== Compounds identified in rat cecal contents by reversed-phase LC-MS/MS ==

Contents of the cecum were collected from rats in a study mapping how host genes interact with the gut microbiome, its metabolites and behaviour. The cecum is a main site of bacterial fermentation in rodents, so its contents mix host secretions, undigested diet and microbial products. Compounds were named by matching fragment spectra to reference libraries, so the list holds only what could be matched and not the full metabolite content.

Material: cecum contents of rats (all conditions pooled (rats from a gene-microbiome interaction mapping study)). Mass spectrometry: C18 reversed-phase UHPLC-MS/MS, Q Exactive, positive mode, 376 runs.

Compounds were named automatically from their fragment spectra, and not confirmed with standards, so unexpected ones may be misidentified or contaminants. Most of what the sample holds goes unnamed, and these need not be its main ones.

Enterolactone: seen in 374 of 376 runs; Lithocholic acid: seen in 369 of 376 runs; Lumichrome: seen in 338 of 376 runs; Glycerophosphocholine: seen in 328 of 376 runs; Pantothenic acid: seen in 320 of 376 runs; Equol: seen in 307 of 376 runs; Glutamic acid: seen in 268 of 376 runs; Diferuloylputrescine: seen in 239 of 376 runs; N1-Acetylspermidine: seen in 213 of 376 runs.
Arginine: seen in 208 of 376 runs; Thymine: seen in 129 of 376 runs; Spermidine: seen in 112 of 376 runs; Tyrosine: seen in 87 of 376 runs; Histidine: seen in 82 of 376 runs; Riboflavin: seen in 81 of 376 runs; O-Desmethylangolensin: seen in 77 of 376 runs; Citrulline: seen in 57 of 376 runs; 12-Ketolithocholic acid: seen in 50 of 376 runs.
Glycoursodeoxycholic acid: seen in 40 of 376 runs; Glu-Tyr: seen in 22 of 376 runs; N,N'-Diacetylcadaverine: seen in 22 of 376 runs; Tyrosyl-proline: seen in 20 of 376 runs; Choline: seen in 19 of 376 runs; N6-Succinyladenosine: seen in 19 of 376 runs.

Several entries are bacterial transformation products of dietary plant compounds. Enterolactone comes from lignans, and equol and O-desmethylangolensin both come from the soy isoflavone daidzein. Lithocholic and 12-ketolithocholic acids are secondary bile acids formed by gut bacteria from host bile acids, and lumichrome is a breakdown product of riboflavin.